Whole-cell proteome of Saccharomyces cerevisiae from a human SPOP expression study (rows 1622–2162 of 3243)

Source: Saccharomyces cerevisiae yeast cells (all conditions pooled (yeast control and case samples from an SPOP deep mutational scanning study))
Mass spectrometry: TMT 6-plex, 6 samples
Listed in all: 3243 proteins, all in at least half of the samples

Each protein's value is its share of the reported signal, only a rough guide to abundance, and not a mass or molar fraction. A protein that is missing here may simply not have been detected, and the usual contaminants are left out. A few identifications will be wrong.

gene	protein	amount (ppm)
CCP1	Cytochrome c peroxidase, mitochondrial	82
RRP4	Exosome complex component RRP4	82
PHO85	Cyclin-dependent protein kinase PHO85	82
GIM3	Prefoldin subunit 4	82
LSM4	LSM complex subunit LSM4	82
GPM2	Phosphoglycerate mutase 2	82
CAP1	F-actin-capping protein subunit alpha	81
PUP1	Proteasome subunit beta type-2	81
RPB7	DNA-directed RNA polymerase II subunit RPB7	81
REB1	DNA-binding protein REB1	81
ORC1	Origin recognition complex subunit 1	81
COA1	Cytochrome c oxidase assembly factor 1	81
RTC3	Restriction of telomere capping protein 3	81
DRE2	Fe-S cluster assembly protein DRE2	81
PEX11	Peroxisomal membrane protein PMP27	81
SVL3	Styryl dye vacuolar localization protein 3	81
SCS7	Ceramide very long chain fatty acid hydroxylase SCS7	81
YIR035C	Uncharacterized oxidoreductase YIR035C	81
RFC5	Replication factor C subunit 5	81
NSG1	Protein NSG1	80
SPC2	Signal peptidase complex subunit 2	80
PRI2	DNA primase large subunit	80
PIS1	CDP-diacylglycerol--inositol 3-phosphatidyltransferase	80
ISW2	ISWI chromatin-remodeling complex ATPase ISW2	80
TAF1	Transcription initiation factor TFIID subunit 1	80
CHO1	CDP-diacylglycerol--serine O-phosphatidyltransferase	80
MYO1	Myosin-1	80
DUT1	Deoxyuridine 5'-triphosphate nucleotidohydrolase	80
SNU13	13 kDa ribonucleoprotein-associated protein	80
HIS6	1-(5-phosphoribosyl)-5-[(5-phosphoribosylamino)methylideneamino] imidazole-4-carboxamide isomerase	79
BUD3	Bud site selection protein 3	79
ECM21	Protein ECM21	79
CCR4	CCR4-Not complex 3'-5'-exoribonuclease subunit Ccr4	79
GAR1	H/ACA ribonucleoprotein complex subunit GAR1	79
LAG1	Ceramide synthase LAG1	79
CDC8	Thymidylate kinase	79
PSP2	Protein PSP2	79
ARL1	ADP-ribosylation factor-like protein 1	79
RAD51	DNA repair protein RAD51	79
IRA1	Inhibitory regulator protein IRA1	79
RGR1	Mediator of RNA polymerase II transcription subunit 14	79
ATG2	Autophagy-related protein 2	79
INP52	Polyphosphatidylinositol phosphatase INP52	79
PNP1	Purine nucleoside phosphorylase	79
VTC1	Vacuolar transporter chaperone complex subunit 1	78
THI6	Thiamine biosynthetic bifunctional enzyme	78
ARF3	ADP-ribosylation factor 3	78
APM4	AP-2 complex subunit mu	78
EXO70	Exocyst complex component EXO70	78
EMC5	ER membrane protein complex subunit 5	78
CAF16	CCR4-associated factor 16	78
SKP1	Suppressor of kinetochore protein 1	78
POL1	DNA polymerase alpha catalytic subunit A	78
JSN1	Protein JSN1	78
CRG1	Probable S-adenosylmethionine-dependent methyltransferase CRG1	78
NOC3	Nucleolar complex-associated protein 3	78
TFB1	General transcription and DNA repair factor IIH subunit TFB1	78
AAC3	ADP,ATP carrier protein 3	78
RAD3	General transcription and DNA repair factor IIH helicase subunit XPD/RAD3	78
SRP102	Signal recognition particle receptor subunit beta	77
UME1	Transcriptional regulatory protein UME1	77
ERG28	Ergosterol biosynthetic protein 28	77
MDG1	Signal transduction protein MDG1	77
BUL1	Ubiquitin ligase-binding protein BUL1	77
FBP26	Fructose-2,6-bisphosphatase	77
COG6	Conserved oligomeric Golgi complex subunit 6	77
RAM2	Protein farnesyltransferase/geranylgeranyltransferase type-1 subunit alpha	77
INM1	Inositol monophosphatase 1	76
TDA10	Probable ATP-dependent kinase TDA10	76
RNA14	mRNA 3'-end-processing protein RNA14	76
RER2	Dehydrodolichyl diphosphate synthase complex subunit RER2	76
CFT1	Protein CFT1	76
LOS1	Exportin-T	76
GRX3	Monothiol glutaredoxin-3	76
ARO10	Transaminated amino acid decarboxylase	76
TSR4	20S rRNA accumulation protein 4	76
MSH3	DNA mismatch repair protein MSH3	76
ARP4	Actin-related protein 4	76
PBI2	Protease B inhibitor 2	76
MSD1	Aspartate--tRNA ligase, mitochondrial	75
PRC1	Carboxypeptidase Y	75
SCO1	Protein SCO1, mitochondrial	75
HOS3	Histone deacetylase HOS3	75
UBX5	UBX domain-containing protein 5	75
RET3	Coatomer subunit zeta	75
CPT1	Cholinephosphotransferase 1	75
SAP190	SIT4-associating protein SAP190	75
RGD1	RHO GTPase-activating protein RGD1	75
MGM101	Mitochondrial genome maintenance protein MGM101	75
PMU1	Probable phosphoglycerate mutase PMU1	75
TWF1	Twinfilin-1	75
COQ1	Hexaprenyl pyrophosphate synthase, mitochondrial	74
TAF14	Transcription initiation factor TFIID subunit 14	74
MAN2	Mannitol dehydrogenase 2	74
TPO3	Polyamine transporter 3	74
ERV41	ER-derived vesicles protein ERV41	74
YHR045W	Putative uncharacterized protein YHR045W	74
SQT1	Ribosome assembly protein SQT1	74
ALF1	Tubulin-specific chaperone B	73
BUR2	Protein BUR2	73
CUE5	Ubiquitin-binding protein CUE5	73
KIN2	Serine/threonine-protein kinase KIN2	73
DAP2	Dipeptidyl aminopeptidase B	73
SIL1	Nucleotide exchange factor SIL1	73
YLR413W	Cell membrane protein YLR413W	73
TFA1	Transcription initiation factor IIE subunit alpha	73
MAG1	DNA-3-methyladenine glycosylase	73
SMB1	Small nuclear ribonucleoprotein-associated protein B	73
ALB1	Ribosome biogenesis protein ALB1	73
TRX3	Thioredoxin-3, mitochondrial	73
PTK2	Serine/threonine-protein kinase PTK2/STK2	73
BIG1	Protein BIG1	73
COQ9	Ubiquinone biosynthesis protein COQ9, mitochondrial	72
OTU1	Ubiquitin thioesterase OTU1	72
CYT1	Cytochrome c1, heme protein, mitochondrial	72
TRX1	Thioredoxin-1	72
MRPL17	Large ribosomal subunit protein mL46	72
EUG1	Protein disulfide-isomerase EUG1	72
PRP28	Pre-mRNA-splicing ATP-dependent RNA helicase PRP28	72
ESF1	Pre-rRNA-processing protein ESF1	72
ECM15	UPF0045 protein ECM15	72
YPL245W	Uncharacterized protein YPL245W	72
PRP19	Pre-mRNA-processing factor 19	72
SCM4	Protein SCM4	72
OXA1	Mitochondrial inner membrane protein OXA1	72
VPS53	Vacuolar protein sorting-associated protein 53	72
MET12	Methylenetetrahydrofolate reductase 1	72
DPH1	2-(3-amino-3-carboxypropyl)histidine synthase subunit 1	72
TAF2	Transcription initiation factor TFIID subunit 2	72
SBH1	Protein transport protein SBH1	72
MRPL3	Large ribosomal subunit protein mL44	72
MRX12	MIOREX complex component 12	71
YDL086W	Putative carboxymethylenebutenolidase	71
LSB5	LAS seventeen-binding protein 5	71
CAB4	Phosphopantetheine adenylyltransferase	71
RAP1	DNA-binding protein RAP1	71
VMA6	V-type proton ATPase subunit d	71
RIO1	Serine/threonine-protein kinase RIO1	71
YMR102C	WD repeat-containing protein YMR102C	71
ERG12	Mevalonate kinase	70
NBA1	Protein NBA1	70
TIP20	Protein transport protein TIP20	70
VPS41	Vacuolar protein sorting-associated protein 41	70
MNN5	Alpha-1,2-mannosyltransferase MNN5	70
SYH1	SMY2 homolog 2	70
TAF4	Transcription initiation factor TFIID subunit 4	70
URB2	Nucleolar pre-ribosomal-associated protein 2	70
MSC6	Meiotic sister-chromatid recombination protein 6, mitochondrial	70
PRP5	Pre-mRNA-processing ATP-dependent RNA helicase PRP5	70
ALG14	UDP-N-acetylglucosamine transferase subunit ALG14	70
GID7	GID complex subunit 7	70
SWC4	SWR1-complex protein 4	69
RER1	Protein RER1	69
SCH9	Serine/threonine-protein kinase SCH9	69
YKL091C	CRAL-TRIO domain-containing protein YKL091C	69
HTZ1	Histone H2A.Z	69
HXT1	Low-affinity glucose transporter HXT1	69
RAD7	DNA repair protein RAD7	69
YIP3	Prenylated Rab acceptor 1	69
ZNG1	Zinc-regulated GTPase metalloprotein activator 1	69
THP2	THO complex subunit THP2	69
YAK1	Dual specificity protein kinase YAK1	69
ALG1	Chitobiosyldiphosphodolichol beta-mannosyltransferase	68
RSE1	Pre-mRNA-splicing factor RSE1	68
MGR3	Mitochondrial inner membrane i-AAA protease supercomplex subunit MGR3	68
UBC13	Ubiquitin-conjugating enzyme E2 13	68
FAA3	Long-chain-fatty-acid--CoA ligase 3	68
DIA1	Protein DIA1	68
SEC22	Protein transport protein SEC22	68
BCP1	Protein BCP1	68
ICP55	Intermediate cleaving peptidase 55	68
COG5	Conserved oligomeric Golgi complex subunit 5	68
SSA3	Heat shock protein SSA3	68
BIK1	Nuclear fusion protein BIK1	68
SWA2	Auxilin-like clathrin uncoating factor SWA2	68
SEC5	Exocyst complex component SEC5	68
YIM1	Protein YIM1	68
ABZ1	Aminodeoxychorismate synthase	68
GSC2	1,3-beta-glucan synthase component GSC2	68
HUL5	E3 ubiquitin-protein ligase HUL5	67
ECM31	3-methyl-2-oxobutanoate hydroxymethyltransferase	67
HXT4	Low-affinity glucose transporter HXT4	67
GYL1	Probable GTPase-activating protein GYL1	67
TIM17	Mitochondrial import inner membrane translocase subunit TIM17	67
TEX1	Protein TEX1	67
UBP12	Ubiquitin carboxyl-terminal hydrolase 12	67
HXT2	High-affinity glucose transporter HXT2	67
MOT1	TATA-binding protein-associated factor MOT1	67
GRX8	Glutaredoxin-8	67
RPO26	DNA-directed RNA polymerases I, II, and III subunit RPABC2	67
RQC1	Ribosome quality control complex subunit 1	67
SNF2	Transcription regulatory protein SNF2	66
AAH1	Adenine deaminase	66
HEM3	Porphobilinogen deaminase	66
COT1	Vacuolar zinc transporter COT1	66
ADD37	Alpha1-proteinase inhibitor-degradation deficient protein 37	66
ABF1	ARS-binding factor 1	66
POL12	DNA polymerase alpha subunit B	66
UBA4	Adenylyltransferase and sulfurtransferase UBA4	66
TAH11	Cell division cycle protein CDT1	66
MPP10	U3 small nucleolar RNA-associated protein MPP10	66
ARG8	Acetylornithine aminotransferase, mitochondrial	66
STE11	Serine/threonine-protein kinase STE11	66
YGL039W	Putative uncharacterized oxidoreductase YGL039W	66
AAD16	Putative aryl-alcohol dehydrogenase AAD16	66
DSL1	Protein transport protein DSL1	66
BPL1	Biotin--protein ligase	65
GAS5	1,3-beta-glucanosyltransferase GAS5	65
LCB4	Sphingoid long chain base kinase 4	65
GLE1	mRNA export factor GLE1	65
IQG1	Ras GTPase-activating-like protein IQG1	65
PEP8	Carboxypeptidase Y-deficient protein 8	65
RPF1	Ribosome production factor 1	65
NRK1	Nicotinamide riboside kinase	65
TGL3	Triacylglycerol lipase 3	65
PIH1	Protein interacting with Hsp90 1	65
SPT2	Protein SPT2	64
INP51	Phosphatidylinositol 4,5-bisphosphate 5-phosphatase INP51	64
YPD1	Phosphorelay intermediate protein YPD1	64
SED5	Integral membrane protein SED5	64
PUF4	Pumilio homology domain family member 4	64
TPK1	cAMP-dependent protein kinase type 1	64
HRD3	ERAD-associated E3 ubiquitin-protein ligase component HRD3	64
SRC1	Inner nuclear membrane protein SRC1	64
COG4	Conserved oligomeric Golgi complex subunit 4	64
MET1	Uroporphyrinogen-III C-methyltransferase	64
PHO84	Inorganic phosphate transporter PHO84	64
PBY1	Probable tubulin--tyrosine ligase PBY1	64
SHQ1	Protein SHQ1	64
GCS1	ADP-ribosylation factor GTPase-activating protein GCS1	64
OKP1	Inner kinetochore subunit OKP1	64
NAB6	RNA-binding protein NAB6	64
NOT5	General negative regulator of transcription subunit 5	64
FAR8	Factor arrest protein 8	64
MPD2	Protein disulfide isomerase MPD2	64
COG8	Conserved oligomeric Golgi complex subunit 8	64
SSM4	ERAD-associated E3 ubiquitin-protein ligase DOA10	64
YFR016C	Uncharacterized protein YFR016C	64
RNH70	RNA exonuclease 1	64
MCA1	Metacaspase-1	64
ATG7	Ubiquitin-like modifier-activating enzyme ATG7	64
PBA1	Proteasome chaperone 1	63
UTP11	U3 small nucleolar RNA-associated protein 11	63
SKI6	Exosome complex component SKI6	63
APL1	AP-2 complex subunit beta	63
PNG1	Peptide-N(4)-(N-acetyl-beta-glucosaminyl)asparagine amidase	63
UBA2	Ubiquitin-activating enzyme E1-like	63
BET2	Geranylgeranyl transferase type-2 subunit beta	63
RMD9	RNA-binding protein RMD9, mitochondrial	63
UBX3	UBX domain-containing protein 3	63
YLR001C	FAS1 domain-containing protein YLR001C	62
REI1	Cytoplasmic 60S subunit biogenesis factor REI1	62
SAM50	Sorting assembly machinery 50 kDa subunit	62
RLP24	Ribosome biogenesis protein RLP24	62
SEC2	Rab guanine nucleotide exchange factor SEC2	62
LRO1	Phospholipid:diacylglycerol acyltransferase	62
ALD2	Aldehyde dehydrogenase [NAD(P)+] 1	62
BET4	Geranylgeranyl transferase type-2 subunit alpha	62
RPC37	DNA-directed RNA polymerase III subunit RPC5	62
HDA2	HDA1 complex subunit 2	62
SEC39	Protein transport protein SEC39	62
TAN1	tRNA acetyltransferase TAN1	62
NCE102	Non-classical export protein 2	62
YCR090C	UPF0587 protein YCR090C	62
CAB5	Dephospho-CoA kinase CAB5	62
SDT1	Suppressor of disruption of TFIIS	62
HOC1	Putative glycosyltransferase HOC1	62
BZZ1	Protein BZZ1	62
CAF40	Protein CAF40	62
PAR32	Protein PAR32	61
GCN2	eIF-2-alpha kinase GCN2	61
RAD5	DNA repair protein RAD5	61
NOP8	60S ribosome subunit biogenesis protein NOP8	61
PEX14	Peroxisomal membrane protein PEX14	61
PST1	Cell wall mannoprotein PST1	61
LAG2	Cullin-associated NEDD8-dissociated protein 1 homolog	61
RTP1	RNA polymerase II assembly factor RTP1	61
BNA6	Nicotinate-nucleotide pyrophosphorylase [carboxylating]	61
COX15	Heme A synthase COX15	61
MXR1	Peptide methionine sulfoxide reductase	61
MLH1	DNA mismatch repair protein MLH1	60
RPO41	DNA-directed RNA polymerase, mitochondrial	60
NGG1	SAGA complex subunit NGG1	60
IMA2	Oligo-1,6-glucosidase IMA2	60
STE20	Serine/threonine-protein kinase STE20	60
YJL055W	LOG family protein YJL055W	60
CAB1	Pantothenate kinase CAB1	60
TRM11	tRNA (guanine(10)-N(2))-methyltransferase	60
UTP14	U3 small nucleolar RNA-associated protein 14	60
CPR5	Peptidyl-prolyl cis-trans isomerase D	60
DNF1	Phospholipid-transporting ATPase DNF1	60
PSK2	Serine/threonine-protein kinase PSK2	60
AIM39	Altered inheritance of mitochondria protein 39, mitochondrial	60
BTN2	Protein BTN2	60
HOS4	Protein HOS4	60
IST1	Vacuolar protein sorting-associated protein IST1	60
SPO14	Phospholipase D1	60
YNL050C	Uncharacterized protein YNL050C	59
MRPL35	Large ribosomal subunit protein mL38	59
UBC7	Ubiquitin-conjugating enzyme E2 7	59
CNE1	Calnexin homolog	59
RPS29B	Small ribosomal subunit protein uS14B	59
SRP21	Signal recognition particle subunit SRP21	59
YKR070W	Mitochondrial hydrolase YKR070W	59
SNL1	HSP70 co-chaperone SNL1	59
NGR1	Negative growth regulatory protein NGR1	59
URK1	Uridine kinase	59
IAH1	Isoamyl acetate-hydrolyzing esterase	59
DDR48	Stress protein DDR48	59
POP7	Ribonucleases P/MRP protein subunit POP7	59
RAS1	Ras-like protein 1	59
PLB1	Lysophospholipase 1	59
RTT106	Histone chaperone RTT106	58
RPL21B	Large ribosomal subunit protein eL21B	58
EMC4	ER membrane protein complex subunit 4	58
CDC24	Cell division control protein 24	58
UPC2	Sterol uptake control protein 2	58
CBP2	Cytochrome B pre-mRNA-processing protein 2	58
TRM2	tRNA (uracil(54)-C(5))-methyltransferase	58
TFC1	Transcription factor tau 95 kDa subunit	58
MHP1	MAP-homologous protein 1	58
PHO8	Repressible alkaline phosphatase	58
NAT2	Putative N-terminal acetyltransferase 2	58
RIM2	Mitochondrial pyrimidine nucleotide transporter RIM2	58
NAB2	Nuclear polyadenylated RNA-binding protein NAB2	58
SUM1	Suppressor of mar1-1 protein	58
PFK26	6-phosphofructo-2-kinase 1	58
VPS54	Vacuolar protein sorting-associated protein 54	58
NHP10	Non-histone protein 10	57
ATG21	Autophagy-related protein 21	57
ERV14	ER-derived vesicles protein ERV14	57
KEL3	Kelch repeat-containing protein 3	57
PPN1	Endopolyphosphatase	57
SWP1	Dolichyl-diphosphooligosaccharide--protein glycosyltransferase subunit SWP1	57
YGR127W	Uncharacterized protein YGR127W	57
YPK3	Serine/threonine-protein kinase YPK3	57
ELO2	Fatty acid elongase 2	57
RSC58	Chromatin structure-remodeling complex protein RSC58	57
YSP2	Membrane-anchored lipid-binding protein YSP2	57
TYW3	tRNA wybutosine-synthesizing protein 3	57
NTA1	Protein N-terminal amidase	57
LTP1	Low molecular weight phosphotyrosine protein phosphatase	57
YBR238C	RNA-binding protein RMD9-like, mitochondrial	56
SDA1	Protein SDA1	56
VPS75	Vacuolar protein sorting-associated protein 75	56
PIC2	Mitochondrial phosphate carrier protein 2	56
VPS29	Vacuolar protein sorting-associated protein 29	56
YPK2	Serine/threonine-protein kinase YPK2/YKR2	56
IMH1	Golgin IMH1	56
RAD23	UV excision repair protein RAD23	56
MAK3	N-alpha-acetyltransferase 30	56
STU1	Protein STU1	56
MOT2	General negative regulator of transcription subunit 4	56
DHR2	Probable ATP-dependent RNA helicase DHR2	56
LSM2	LSM complex subunit LSM2	55
HIF1	HAT1-interacting factor 1	55
SQS1	Protein SQS1	55
ECM4	Glutathione S-transferase omega-like 2	55
NMD5	Nonsense-mediated mRNA decay protein 5	55
YER134C	Putative magnesium-dependent phosphatase YER134C	55
MDR1	GTPase-activating protein GYP2	55
ERG24	Delta(14)-sterol reductase ERG24	55
YFR045W	Uncharacterized mitochondrial carrier YFR045W	55
RTT107	Regulator of Ty1 transposition protein 107	55
SSL2	General transcription and DNA repair factor IIH helicase/translocase subunit XPB/SSL2	55
MUK1	Protein MUK1	55
RAD52	DNA repair and recombination protein RAD52	55
TIM13	Mitochondrial import inner membrane translocase subunit TIM13	55
PCF11	Protein PCF11	55
SEG1	Eisosome protein SEG1	54
IRC5	Uncharacterized ATP-dependent helicase IRC5	54
ALG9	Alpha-1,2-mannosyltransferase ALG9	54
YJL068C	S-formylglutathione hydrolase	54
POP5	Ribonuclease P/MRP protein subunit POP5	54
VSB1	Vacuolar basic amino acid transporter VSB1	54
NUP85	Nucleoporin NUP85	54
YGR017W	Uncharacterized protein YGR017W	54
RCY1	Recyclin-1	54
CUE3	RQC trigger complex subunit CUE3	54
DRS2	Phospholipid-transporting ATPase DRS2	54
XKS1	Xylulose kinase	54
YPR172W	Pyridoxamine 5'-phosphate oxidase homolog	54
CBC2	Nuclear cap-binding protein subunit 2	53
GTR1	GTP-binding protein GTR1	53
YGR201C	Putative elongation factor 1 gamma homolog	53
YDR476C	Uncharacterized protein YDR476C	53
BNA4	Kynurenine 3-monooxygenase	53
SAK1	SNF1-activating kinase 1	53
MSY1	Tyrosine--tRNA ligase, mitochondrial	53
SRB2	Mediator of RNA polymerase II transcription subunit 20	53
ANP1	Mannan polymerase II complex ANP1 subunit	53
BUD22	Bud site selection protein 22	53
ATF1	Alcohol O-acetyltransferase 1	53
UTR1	NAD(+) kinase	53
MDM12	Mitochondrial distribution and morphology protein 12	53
YER010C	4-hydroxy-4-methyl-2-oxoglutarate aldolase	52
PDE2	3',5'-cyclic-nucleotide phosphodiesterase 2	52
ART5	Arrestin-related trafficking adapter 5	52
AIM21	Altered inheritance of mitochondria protein 21	52
IMP2'	Sugar utilization regulatory protein IMP2	52
MDL1	ATP-dependent permease MDL1, mitochondrial	52
AIM6	Altered inheritance of mitochondria protein 6	52
DBP7	ATP-dependent RNA helicase DBP7	52
TY1B-NL1	Transposon Ty1-NL1 Gag-Pol polyprotein	52
RCM1	25S rRNA (cytosine(2278)-C(5))-methyltransferase	52
YNR040W	Uncharacterized protein YNR040W	52
FMP42	Protein FMP42	52
PDR15	ATP-dependent permease PDR15	52
AXL1	Putative protease AXL1	52
RRP42	Exosome complex component RRP42	52
TAE1	Alpha N-terminal protein methyltransferase 1	52
AIM29	Altered inheritance rate of mitochondria protein 29	52
IES1	Ino eighty subunit 1	52
SKG3	Protein SKG3	52
GUP1	Membrane-bound O-acyltransferase GUP1	52
VPS27	Vacuolar protein sorting-associated protein 27	52
YAP1802	Clathrin coat assembly protein AP180B	51
PTM1	Membrane protein PTM1	51
LAA1	AP-1 accessory protein LAA1	51
DPH2	2-(3-amino-3-carboxypropyl)histidine synthase subunit 2	51
PRI1	DNA primase small subunit	51
ZRC1	Vacuolar zinc transporter ZRC1	51
RPN13	26S proteasome regulatory subunit RPN13	51
VMS1	tRNA endonuclease VMS1	51
WHI3	Protein WHI3	51
KCS1	Inositol hexakisphosphate kinase 1	51
DUS1	tRNA-dihydrouridine(16/17) synthase [NAD(P)(+)]	51
NDI1	Rotenone-insensitive NADH-ubiquinone oxidoreductase, mitochondrial	51
PKH1	Serine/threonine-protein kinase PKH1	51
YDL085C-A	SERF-like protein YDL085C-A	51
HSH155	U2 snRNP component HSH155	51
RNT1	Ribonuclease 3	50
GIM4	Prefoldin subunit 2	50
YBP2	YAP1-binding protein 2	50
SOL4	6-phosphogluconolactonase 4	50
PRK1	Actin-regulating kinase PRK1	50
FYV7	rRNA-processing protein FYV7	50
FLC2	Flavin carrier protein 2	50
AST2	Protein AST2	50
SMI1	Cell wall assembly regulator SMI1	50
BNI5	Bud neck protein 5	50
SUA7	Transcription initiation factor IIB	50
URH1	Uridine nucleosidase	50
GAL11	Mediator of RNA polymerase II transcription subunit 15	50
YDR061W	Uncharacterized ABC transporter ATP-binding protein YDR061W	50
KAP114	Importin subunit beta-5	50
RIM1	Single-stranded DNA-binding protein RIM1, mitochondrial	50
SKY1	Serine/threonine-protein kinase SKY1	50
SYO1	Synchronized import protein 1	50
VAN1	Mannan polymerase I complex VAN1 subunit	50
YDR391C	Uncharacterized protein YDR391C	50
MAD1	Spindle assembly checkpoint component MAD1	50
ESL2	EST/SMG-like protein 2	50
ATG42	Vacuolar serine-type carboxypeptidase ATG42	50
CST26	2-acyl-1-lysophosphatidylinositol acyltransferase	50
CTS2	Sporulation-specific chitinase 2	50
YGL117W	Uncharacterized protein YGL117W	49
BPT1	Bile pigment transporter 1	49
ART10	Arrestin-related trafficking adapter 10	49
MDH2	Malate dehydrogenase, cytoplasmic	49
MTF1	Mitochondrial transcription factor 1	49
PFD1	Prefoldin subunit 1	49
DCP1	mRNA-decapping enzyme subunit 1	49
YCS4	Condensin complex subunit 1	49
NUS1	Dehydrodolichyl diphosphate synthase complex subunit NUS1	49
DUF1	DUB-associated factor 1	49
RGA2	Rho-type GTPase-activating protein 2	49
GCD1	Translation initiation factor eIF2B subunit gamma	49
OCH1	Initiation-specific alpha-1,6-mannosyltransferase	49
ELO3	Fatty acid elongase 3	49
SUI1	Eukaryotic translation initiation factor eIF-1	49
PDC2	Protein PDC2	49
AIM7	Protein AIM7	49
TIM54	Mitochondrial import inner membrane translocase subunit TIM54	49
SWI1	SWI/SNF chromatin-remodeling complex subunit SWI1	49
DPB2	DNA polymerase epsilon subunit B	49
GTS1	Protein GTS1	49
HEF3	Elongation factor 3B	48
EXP1	ER export of PMA1 protein 1	48
SIF2	SIR4-interacting protein SIF2	48
VPS3	Vacuolar protein sorting-associated protein 3	48
BUR6	Negative cofactor 2 complex subunit alpha	48
KSP1	Serine/threonine-protein kinase KSP1	48
LCP5	U3 small nucleolar ribonucleoprotein protein LCP5	48
LNP1	Endoplasmic reticulum junction formation protein lunapark	48
NAM2	Leucine--tRNA ligase, mitochondrial	48
NFU1	NifU-like protein, mitochondrial	48
GET2	Golgi to ER traffic protein 2	48
ECM25	Protein ECM25	48
DEG1	tRNA pseudouridine(38/39) synthase	48
FET5	Iron transport multicopper oxidase FET5	48
RSC30	Chromatin structure-remodeling complex protein RSC30	48
POP1	Ribonucleases P/MRP protein subunit POP1	48
YJL049W	Uncharacterized protein YJL049W	48
FAL1	ATP-dependent RNA helicase FAL1	48
SYF1	Pre-mRNA-splicing factor SYF1	48
PDP3	NuA3 HAT complex component PDP3	47
RIX1	Pre-rRNA-processing protein RIX1	47
SWP82	SWI/SNF global transcription activator complex subunit SWP82	47
ATG8	Autophagy-related protein 8	47
RCN2	Regulator of calcineurin 2	47
SSO1	Protein SSO1	47
YGR026W	Uncharacterized membrane protein YGR026W	47
NIT2	Deaminated glutathione amidase	47
RNY1	Ribonuclease T2-like	47
PEP5	E3 ubiquitin-protein ligase PEP5	47
HIR2	Protein HIR2	47
TRI1	Protein TRI1	47
VTA1	Vacuolar protein sorting-associated protein VTA1	47
ENP2	Ribosome biogenesis protein ENP2	47
ERV2	FAD-linked sulfhydryl oxidase ERV2	47
FET3	Iron transport multicopper oxidase FET3	47
MIC26	MICOS subunit MIC26	47
GPA2	Guanine nucleotide-binding protein alpha-2 subunit	47
GRS2	Glycine--tRNA ligase 2	47
YMR209C	Uncharacterized protein YMR209C	47
SEC20	Protein transport protein SEC20	47
URA10	Orotate phosphoribosyltransferase 2	47
FRE4	Ferric reductase transmembrane component 4	46
IOC2	ISWI one complex protein 2	46
BOI1	BEM1-interacting protein 1	46
STE13	Dipeptidyl aminopeptidase A	46
RPP1	Ribonuclease P/MRP protein subunit RPP1	46
UTR2	Congo red hypersensitive protein 2	46
GYP6	GTPase-activating protein GYP6	46
MDE1	Methylthioribulose-1-phosphate dehydratase	46
TIF6	Eukaryotic translation initiation factor 6	46
RDH54	DNA repair and recombination protein RDH54	45
CDC15	Cell division control protein 15	45
YJL070C	Inactive deaminase YJL070C	45
MPM1	Mitochondrial peculiar membrane protein 1	45
TFA2	Transcription initiation factor IIE subunit beta	45
HSU1	Homocysteine/cysteine synthase	45
MNL2	Putative endoplasmic reticulum mannosidase MNL2	45
AVT7	Vacuolar amino acid transporter 7	45
APS3	AP-3 complex subunit sigma	45
NUP53	Nucleoporin NUP53	45
GAL83	SNF1 protein kinase subunit beta-3	45
RXT2	Transcriptional regulatory protein RXT2	45
YGL082W	Uncharacterized protein YGL082W	45
GIP4	GLC7-interacting protein 4	45